**Phosphodiesterase 12 (PDE12) in Chlorocebus sabaeus**

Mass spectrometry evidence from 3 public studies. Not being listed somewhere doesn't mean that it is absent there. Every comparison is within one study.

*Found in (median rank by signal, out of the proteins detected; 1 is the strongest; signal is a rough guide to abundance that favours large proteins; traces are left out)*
COS-7 cells: rank 1900 of 7900 (1 study)
Vero E6 cells (Chlorocebus sabaeus with Severe acute respiratory syndrome coronavirus 2): rank 1700 of 5300 (2 studies)
Vero E6 cells: rank 1900 of 6100 (1 study)